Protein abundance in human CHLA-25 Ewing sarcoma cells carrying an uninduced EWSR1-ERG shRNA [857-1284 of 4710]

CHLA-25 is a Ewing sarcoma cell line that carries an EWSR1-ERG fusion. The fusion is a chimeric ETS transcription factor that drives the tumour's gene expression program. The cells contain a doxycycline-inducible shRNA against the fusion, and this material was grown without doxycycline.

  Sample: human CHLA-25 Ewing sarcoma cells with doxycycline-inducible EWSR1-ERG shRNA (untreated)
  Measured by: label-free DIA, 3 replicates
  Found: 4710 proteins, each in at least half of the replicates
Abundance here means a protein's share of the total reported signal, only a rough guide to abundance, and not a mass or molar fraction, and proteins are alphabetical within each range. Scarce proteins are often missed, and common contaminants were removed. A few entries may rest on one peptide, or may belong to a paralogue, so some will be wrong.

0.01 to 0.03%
gene name	description
ABCB6	ATP-binding cassette sub-family B member 6
ABCF2	ATP-binding cassette sub-family F member 2
ACACA	Acetyl-CoA carboxylase 1
ACBD3	Golgi resident protein GCP60
ACSL3	Fatty acid CoA ligase Acsl3
ADK	Adenosine kinase
ADSS2	Adenylosuccinate synthetase isozyme 2
AFG2A	ATPase family gene 2 protein homolog A
AIP	AH receptor-interacting protein
ALDH16A1	Aldehyde dehydrogenase family 16 member A1
ALDH1L2	Mitochondrial 10-formyltetrahydrofolate dehydrogenase
ALDH3A2	Aldehyde dehydrogenase family 3 member A2
ALDH4A1	Delta-1-pyrroline-5-carboxylate dehydrogenase, mitochondrial
ANK3	Ankyrin-3
AP1G1	AP-1 complex subunit gamma-1
AP2A2	AP-2 complex subunit alpha-2
AP2M1	AP-2 complex subunit mu
AP3B1	AP-3 complex subunit beta-1
APAF1	Apoptotic protease-activating factor 1
APEH	Acylamino-acid-releasing enzyme
ARF4	ADP-ribosylation factor 4
ARHGAP1	Rho GTPase-activating protein 1
ARHGEF40	Rho guanine nucleotide exchange factor 40
ARPC1A	Actin-related protein 2/3 complex subunit 1A
ARPC3	Actin-related protein 2/3 complex subunit 3
ARPC4	Actin-related protein 2/3 complex subunit 4
ASAP2	Arf-GAP with SH3 domain, ANK repeat and PH domain-containing protein 2
ATL3	Atlastin-3
ATP1B3	Sodium/potassium-transporting ATPase subunit beta-3
ATP2B4	Plasma membrane calcium-transporting ATPase 4
ATP5PO	ATP synthase peripheral stalk subunit OSCP, mitochondrial
ATXN2	Ataxin-2
BAG3	BAG family molecular chaperone regulator 3
BAG6	Large proline-rich protein BAG6
BARD1	BRCA1-associated RING domain protein 1
BAX	Apoptosis regulator BAX
BBS9	Protein PTHB1
BCLAF1	Bcl-2-associated transcription factor 1
BLMH	Bleomycin hydrolase
BLOC1S6	Biogenesis of lysosome-related organelles complex 1 subunit 6
BLVRB	Flavin reductase (NADPH)
BOD1L1	Biorientation of chromosomes in cell division protein 1-like 1
BPNT1	3'(2'),5'-bisphosphate nucleotidase 1
BZW1	eIF5-mimic protein 2
CADM1	Cell adhesion molecule 1
CAMSAP2	Calmodulin-regulated spectrin-associated protein 2
CAPN2	Calpain-2 catalytic subunit
CAPZA2	F-actin-capping protein subunit alpha-2
CARS1	Cysteine--tRNA ligase, cytoplasmic
CBFB	Core-binding factor subunit beta
CBX5	Chromobox protein homolog 5
CCAR1	Cell division cycle and apoptosis regulator protein 1
CENPF	Centromere protein F
CEP135	Centrosomal protein of 135 kDa
CEP170B	Centrosomal protein of 170 kDa protein B
CHD4	Chromodomain-helicase-DNA-binding protein 4
CHMP4B	Charged multivesicular body protein 4b
CHORDC1	Cysteine and histidine-rich domain-containing protein 1
CIAO1	Probable cytosolic iron-sulfur protein assembly protein CIAO1
CIAPIN1	Anamorsin
CIRBP	Cold-inducible RNA-binding protein
CLN5	Bis(monoacylglycero)phosphate synthase CLN5
CLNS1A	Methylosome subunit pICln
CLPTM1	Putative lipid scramblase CLPTM1
CLPX	ATP-dependent clpX-like chaperone, mitochondrial
CMPK1	UMP-CMP kinase
CNDP2	Cytosolic non-specific dipeptidase
CNOT1	CCR4-NOT transcription complex subunit 1
CNOT7	CCR4-NOT transcription complex subunit 7
COL6A3	Collagen alpha-3(VI) chain
COMMD1	COMM domain-containing protein 1
COPE	Coatomer subunit epsilon
COPS4	COP9 signalosome complex subunit 4
COPZ1	Coatomer subunit zeta-1
CORO1C	Coronin-1C
COX4I1	Cytochrome c oxidase subunit 4 isoform 1, mitochondrial
CPSF1	Cleavage and polyadenylation specificity factor subunit 1
CPSF6	Cleavage and polyadenylation specificity factor subunit 6
CPVL	Probable serine carboxypeptidase CPVL
CSNK2B	Casein kinase II subunit beta
CTNNB1	Catenin beta-1
CTNND1	Catenin delta-1
CTSB	Cathepsin B
CYC1	Cytochrome c1, heme protein, mitochondrial
CYCS	Cytochrome c
CYP4F22	Ultra-long-chain fatty acid omega-hydroxylase
CYRIB	CYFIP-related Rac1 interactor B
DDX23	Probable ATP-dependent RNA helicase DDX23
DDX42	ATP-dependent RNA helicase DDX42
DEK	Protein DEK
DHCR7	7-dehydrocholesterol reductase
DHX30	ATP-dependent RNA helicase DHX30
DIS3	Exosome complex exonuclease RRP44
DKC1	H/ACA ribonucleoprotein complex subunit DKC1
DLD	Dihydrolipoyl dehydrogenase, mitochondrial
DNAJA2	DnaJ homolog subfamily A member 2
DNAJB11	DnaJ homolog subfamily B member 11
DNAJB4	DnaJ homolog subfamily B member 4
DNAJC7	DnaJ homolog subfamily C member 7
DPYSL3	Dihydropyrimidinase-related protein 3
DST	Dystonin
DUT	Deoxyuridine 5'-triphosphate nucleotidohydrolase, mitochondrial
DYNC1LI1	Cytoplasmic dynein 1 light intermediate chain 1
DYNC1LI2	Cytoplasmic dynein 1 light intermediate chain 2
EHD1	EH domain-containing protein 1
EHHADH	Peroxisomal bifunctional enzyme
EIF2A	Eukaryotic translation initiation factor 2A
ELOC	Elongin-C
EMD	Emerin
EML4	Echinoderm microtubule-associated protein-like 4
EMSY	BRCA2-interacting transcriptional repressor EMSY
ENOPH1	Enolase-phosphatase E1
ENTPD3	Ectonucleoside triphosphate diphosphohydrolase 3
EPHX1	Epoxide hydrolase 1
EPPK1	Epiplakin
ERH	Enhancer of rudimentary homolog
ERLIN2	Erlin-2
F10	Coagulation factor X
FADS2	Acyl-CoA 6-desaturase
FAM167B	Protein FAM167B
FAM91A1	Protein FAM91A1
FAM98B	Protein FAM98B
FARSB	Phenylalanine--tRNA ligase beta subunit
FBXO38	F-box only protein 38
FERMT2	Fermitin family homolog 2
FKBP1A	Peptidyl-prolyl cis-trans isomerase FKBP1A
FKBP2	Peptidyl-prolyl cis-trans isomerase FKBP2
FKBP3	Peptidyl-prolyl cis-trans isomerase FKBP3
FKBP8	Peptidyl-prolyl cis-trans isomerase FKBP8
FLII	Protein flightless-1 homolog
FNBP1	Formin-binding protein 1
FUBP3	Far upstream element-binding protein 3
FXR1	RNA-binding protein FXR1
G3BP2	Ras GTPase-activating protein-binding protein 2
GAA	Lysosomal alpha-glucosidase
GATAD2B	Transcriptional repressor p66-beta
GEMIN5	Gem-associated protein 5
GLOD4	Glyoxalase domain-containing protein 4
GLS	Glutaminase kidney isoform, mitochondrial
GNAI3	Guanine nucleotide-binding protein G(i) subunit alpha-3
GNB2	Guanine nucleotide-binding protein G(I)/G(S)/G(T) subunit beta-2
GOLGA4	Golgin subfamily A member 4
GOT1	Aspartate aminotransferase, cytoplasmic
GPATCH4	G patch domain-containing protein 4
GPS1	COP9 signalosome complex subunit 1
GRSF1	G-rich sequence factor 1
GSN	Gelsolin
GSPT1	Eukaryotic peptide chain release factor GTP-binding subunit ERF3A
GTF2H1	General transcription factor IIH subunit 1
GTF3C4	General transcription factor 3C polypeptide 4
GTPBP1	GTP-binding protein 1
GTPBP4	GTP-binding protein 4
HACD3	Very-long-chain (3R)-3-hydroxyacyl-CoA dehydratase 3
HARS1	Histidine--tRNA ligase, cytoplasmic
HAT1	Histone acetyltransferase type B catalytic subunit
HDAC1	Histone deacetylase 1
HEATR5B	HEAT repeat-containing protein 5B
HEBP1	Heme-binding protein 1
HELZ	Probable helicase with zinc finger domain
HERC4	Probable E3 ubiquitin-protein ligase HERC4
HM13	Signal peptide peptidase
HP1BP3	Heterochromatin protein 1-binding protein 3
HSD17B12	Very-long-chain 3-oxoacyl-CoA reductase
HSP90AA4P	Putative heat shock protein HSP 90-alpha A4
HSPG2	Basement membrane-specific heparan sulfate proteoglycan core protein
IARS2	Isoleucine--tRNA ligase, mitochondrial
ICAM1	Intercellular adhesion molecule 1
IMPA1	Inositol monophosphatase 1
INF2	Inverted formin-2
IPO4	Importin-4
ISYNA1	Inositol-3-phosphate synthase 1
ITPA	Inosine triphosphate pyrophosphatase
JPT2	Jupiter microtubule associated homolog 2
KALRN	Kalirin
KATNAL2	Katanin p60 ATPase-containing subunit A-like 2
KDSR	3-ketodihydrosphingosine reductase
KLHL7	Kelch-like protein 7
KPNA3	Importin subunit alpha-4
KPNA4	Importin subunit alpha-3
KTN1	Kinectin
L1TD1	LINE-1 type transposase domain-containing protein 1
LAMA1	Laminin subunit alpha-1
LAMP1	Lysosome-associated membrane glycoprotein 1
LBR	Delta(14)-sterol reductase LBR
LMNA	Prelamin-A/C
LNPK	Endoplasmic reticulum junction formation protein lunapark
LRRC40	Leucine-rich repeat-containing protein 40
LSS	Lanosterol synthase
LUC7L	Putative RNA-binding protein Luc7-like 1
LUC7L2	Putative RNA-binding protein Luc7-like 2
MACF1	Microtubule-actin cross-linking factor 1, isoforms 1/2/3/4/5
MACROH2A2	Core histone macro-H2A.2
MAD2L1	Mitotic spindle assembly checkpoint protein MAD2A
MAGI3	Membrane-associated guanylate kinase, WW and PDZ domain-containing protein 3
MAP1A	Microtubule-associated protein 1A
MCMBP	Mini-chromosome maintenance complex-binding protein
ME2	NAD-dependent malic enzyme, mitochondrial
MEMO1	Protein MEMO1
MPST	3-mercaptopyruvate sulfurtransferase
MTA2	Metastasis-associated protein MTA2
MTAP	S-methyl-5'-thioadenosine phosphorylase
MTCH2	Mitochondrial carrier homolog 2
MTDH	Protein LYRIC
MTREX	Exosome RNA helicase MTR4
MYBBP1A	Myb-binding protein 1A
MYH14	Myosin-14
MYL6	Myosin light polypeptide 6
MYOM2	Myomesin-2
NADSYN1	Glutamine-dependent NAD(+) synthetase
NAPA	Alpha-soluble NSF attachment protein
NCBP1	Nuclear cap-binding protein subunit 1
NCKAP1	Nck-associated protein 1
NIPSNAP1	Protein NipSnap homolog 1
NIT2	Omega-amidase NIT2
NLE1	Notchless protein homolog 1
NLN	Neurolysin, mitochondrial
NLRP7	NACHT, LRR and PYD domains-containing protein 7
NMT1	Glycylpeptide N-tetradecanoyltransferase 1
NPLOC4	Nuclear protein localization protein 4 homolog
NSUN2	RNA cytosine C(5)-methyltransferase NSUN2
NUB1	NEDD8 ultimate buster 1
NUDCD1	NudC domain-containing protein 1
NUP155	Nuclear pore complex protein Nup155
NUP205	Nuclear pore complex protein Nup205
NUP98	Nuclear pore complex protein Nup98-Nup96
NUSAP1	Nucleolar and spindle-associated protein 1
NVL	Nuclear valosin-containing protein-like
OSBP	Oxysterol-binding protein 1
OXCT1	Succinyl-CoA:3-ketoacid coenzyme A transferase 1, mitochondrial
OXSR1	Serine/threonine-protein kinase OSR1
P4HA1	Prolyl 4-hydroxylase subunit alpha-1
PACSIN2	Protein kinase C and casein kinase substrate in neurons protein 2
PAFAH1B1	Platelet-activating factor acetylhydrolase IB subunit beta
PARD3	Partitioning defective 3 homolog
PATJ	InaD-like protein
PC	Pyruvate carboxylase, mitochondrial
PDCD11	Protein RRP5 homolog
PDCD4	Programmed cell death protein 4
PDS5B	Sister chromatid cohesion protein PDS5 homolog B
PDXK	Pyridoxal kinase
PES1	Pescadillo homolog
PFKL	ATP-dependent 6-phosphofructokinase, liver type
PFN2	Profilin-2
PGM2	Phosphopentomutase
PGRMC1	Membrane-associated progesterone receptor component 1
PIGT	GPI-anchor transamidase component PIGT
PKN2	Serine/threonine-protein kinase N2
PLCD1	1-phosphatidylinositol 4,5-bisphosphate phosphodiesterase delta-1
PLCG1	1-phosphatidylinositol 4,5-bisphosphate phosphodiesterase gamma-1
PLD3	5'-3' exonuclease PLD3
PLIN3	Perilipin-3
PMPCA	Mitochondrial-processing peptidase subunit alpha
PMPCB	Mitochondrial-processing peptidase subunit beta
POLD1	DNA polymerase delta catalytic subunit
POLR2B	DNA-directed RNA polymerase II subunit RPB2
PPA2	Inorganic pyrophosphatase 2, mitochondrial
PPM1F	Protein phosphatase 1F
PPM1G	Protein phosphatase 1G
PPME1	Protein phosphatase methylesterase 1
PPP2R2A	Serine/threonine-protein phosphatase 2A 55 kDa regulatory subunit B alpha isoform
PPP5C	Serine/threonine-protein phosphatase 5
PPP6R3	Serine/threonine-protein phosphatase 6 regulatory subunit 3
PREP	Prolyl endopeptidase
PRKAR1A	cAMP-dependent protein kinase type I-alpha regulatory subunit
PRPF6	Pre-mRNA-processing factor 6
PRPS1	Ribose-phosphate pyrophosphokinase 1
PRRC2A	Protein PRRC2A
PRRC2C	Protein PRRC2C
PRX	Periaxin
PSMB3	Proteasome subunit beta type-3
PSMB6	Proteasome subunit beta type-6
PSMB7	Proteasome subunit beta type-7
PSMD10	26S proteasome non-ATPase regulatory subunit 10
PSMD14	26S proteasome non-ATPase regulatory subunit 14
PSMD5	26S proteasome non-ATPase regulatory subunit 5
PSMD7	26S proteasome non-ATPase regulatory subunit 7
PSME2	Proteasome activator complex subunit 2
PSME3	Proteasome activator complex subunit 3
PTK7	Inactive tyrosine-protein kinase 7
PTPN13	Tyrosine-protein phosphatase non-receptor type 13
RAB10	Ras-related protein Rab-10
RAB14	Ras-related protein Rab-14
RAB1A	Ras-related protein Rab-1A
RAB2A	Ras-related protein Rab-2A
RAB6A	Ras-related protein Rab-6A
RABL6	Rab-like protein 6
RAC1	Ras-related C3 botulinum toxin substrate 1
RAD23B	UV excision repair protein RAD23 homolog B
RAD50	DNA repair protein RAD50
RAE1	mRNA export factor RAE1
RANBP2	E3 SUMO-protein ligase RanBP2
RASAL3	RAS protein activator like-3
RBM25	RNA-binding protein 25
RCN1	Reticulocalbin-1
RCN2	Reticulocalbin-2
RCN3	Reticulocalbin-3
RDH11	Retinol dehydrogenase 11
RELA	Transcription factor p65
RFC5	Replication factor C subunit 5
RHOA	Transforming protein RhoA
RNPS1	RNA-binding protein with serine-rich domain 1
RO60	RNA-binding protein RO60
RP2	Protein XRP2
RPAP3	RNA polymerase II-associated protein 3
RPL34	Large ribosomal subunit protein eL34
RPL38	Large ribosomal subunit protein eL38
RPRD2	Regulation of nuclear pre-mRNA domain-containing protein 2
RPS12	Small ribosomal subunit protein eS12
RRM2	Ribonucleoside-diphosphate reductase subunit M2
RRP12	RRP12-like protein
RSL1D1	Ribosomal L1 domain-containing protein 1
RSU1	Ras suppressor protein 1
RTN3	Reticulon-3
RTRAF	RNA transcription, translation and transport factor protein
SACS	Sacsin
SAFB	Scaffold attachment factor B1
SAMD9	Sterile alpha motif domain-containing protein 9
SARNP	SAP domain-containing ribonucleoprotein
SART3	Spliceosome associated factor 3, U4/U6 recycling protein
SCAMP3	Secretory carrier-associated membrane protein 3
SDCBP	Syntenin-1
SEC13	Protein SEC13 homolog
SEC22B	Vesicle-trafficking protein SEC22b
SEC23B	Protein transport protein Sec23B
SEC23IP	SEC23-interacting protein
SEC63	Translocation protein SEC63 homolog
SELENOO	Protein adenylyltransferase SelO, mitochondrial
SEPHS1	Selenide, water dikinase 1
SETD2	Histone-lysine N-methyltransferase SETD2
SF3B4	Splicing factor 3B subunit 4
SFXN1	Sideroflexin-1
SH3PXD2B	SH3 and PX domain-containing protein 2B
SHC1	SHC-transforming protein 1
SLC1A5	Neutral amino acid transporter B(0)
SLC25A5	ADP/ATP translocase 2
SLC25A6	ADP/ATP translocase 3
SLK	STE20-like serine/threonine-protein kinase
SMAP	Small acidic protein
SMARCA5	SWI/SNF-related matrix-associated actin-dependent regulator of chromatin subfamily A member 5
SMARCC1	SWI/SNF complex subunit SMARCC1
SMC2	Structural maintenance of chromosomes protein 2
SMU1	WD40 repeat-containing protein SMU1
SNRNP40	U5 small nuclear ribonucleoprotein 40 kDa protein
SNRPD1	Small nuclear ribonucleoprotein Sm D1
SNU13	NHP2-like protein 1
SNX1	Sorting nexin-1
SNX2	Sorting nexin-2
SNX5	Sorting nexin-5
SOD1	Superoxide dismutase [Cu-Zn]
SRCAP	Helicase SRCAP
SRP14	Signal recognition particle 14 kDa protein
SRP72	Signal recognition particle subunit SRP72
SRSF2	Serine/arginine-rich splicing factor 2
SRSF6	Serine/arginine-rich splicing factor 6
SSR4	Translocon-associated protein subunit delta
STAT3	Signal transducer and activator of transcription 3
STAU1	Double-stranded RNA-binding protein Staufen homolog 1
STK4	Serine/threonine-protein kinase 4
STT3A	Dolichyl-diphosphooligosaccharide--protein glycosyltransferase subunit STT3A
STT3B	Dolichyl-diphosphooligosaccharide--protein glycosyltransferase subunit STT3B
SUB1	Activated RNA polymerase II transcriptional coactivator p15
SUCLG1	Succinate--CoA ligase [ADP/GDP-forming] subunit alpha, mitochondrial
SUPT5H	Transcription elongation factor SPT5
SURF4	Surfeit locus protein 4
TAF15	TATA-binding protein-associated factor 2N
TBCB	Tubulin-folding cofactor B
TBCD	Tubulin-specific chaperone D
TBXAS1	Thromboxane-A synthase
TECR	Very-long-chain enoyl-CoA reductase
TGFBI	Transforming growth factor-beta-induced protein ig-h3
THNSL1	Threonine synthase-like 1
THOC2	THO complex subunit 2
THOP1	Thimet oligopeptidase
TIMM44	Mitochondrial import inner membrane translocase subunit TIM44
TIPARP	Protein mono-ADP-ribosyltransferase TIPARP
TM9SF3	Transmembrane 9 superfamily member 3
TMED10	Transmembrane emp24 domain-containing protein 10
TMX1	Thioredoxin-related transmembrane protein 1
TMX3	Protein disulfide-isomerase TMX3
TOMM22	Mitochondrial import receptor subunit TOM22 homolog
TOMM40	Mitochondrial import receptor subunit TOM40 homolog
TOP2B	DNA topoisomerase 2-beta
TPD52L2	Tumor protein D54
TPP1	Tripeptidyl-peptidase 1
TRAPPC13	Trafficking protein particle complex subunit 13
TRAPPC9	Trafficking protein particle complex subunit 9
TRIM25	E3 ubiquitin/ISG15 ligase TRIM25
TRIP12	E3 ubiquitin-protein ligase TRIP12
TRMT10C	tRNA methyltransferase 10 homolog C
TSFM	Elongation factor Ts, mitochondrial
TSR1	Pre-rRNA-processing protein TSR1 homolog
TST	Thiosulfate sulfurtransferase
TUBAL3	Tubulin alpha chain-like 3
TUBGCP3	Gamma-tubulin complex component 3
TWF1	Twinfilin-1
TXNDC5	Thioredoxin domain-containing protein 5
TYMS	Thymidylate synthase
UBA3	NEDD8-activating enzyme E1 catalytic subunit
UBAP2L	Ubiquitin-associated protein 2-like
UBE2K	Ubiquitin-conjugating enzyme E2 K
UBR1	E3 ubiquitin-protein ligase UBR1
UBTF	Nucleolar transcription factor 1
UBXN1	UBX domain-containing protein 1
UCHL5	Ubiquitin carboxyl-terminal hydrolase isozyme L5
UEVLD	Ubiquitin-conjugating enzyme E2 variant 3
UGDH	UDP-glucose 6-dehydrogenase
UGP2	UTP--glucose-1-phosphate uridylyltransferase
UHRF1	E3 ubiquitin-protein ligase UHRF1
UMPS	Uridine 5'-monophosphate synthase
UQCRC2	Cytochrome b-c1 complex subunit 2, mitochondrial
UROD	Uroporphyrinogen decarboxylase
USP11	Ubiquitin carboxyl-terminal hydrolase 11
USP32	Ubiquitin carboxyl-terminal hydrolase 32
VAPA	Vesicle-associated membrane protein-associated protein A
VAPB	Vesicle-associated membrane protein-associated protein B/C
VASP	Vasodilator-stimulated phosphoprotein
VILL	Villin-like protein
VPS13C	Intermembrane lipid transfer protein VPS13C
VRK1	Serine/threonine-protein kinase VRK1
WAPL	Wings apart-like protein homolog
WDR3	WD repeat-containing protein 3
WDR77	Methylosome protein WDR77
WTAP	Pre-mRNA-splicing regulator WTAP
XPNPEP1	Xaa-Pro aminopeptidase 1
XPO5	Exportin-5
YBX3	Y-box-binding protein 3
ZNF532	Zinc finger protein 532
ZYX	Zyxin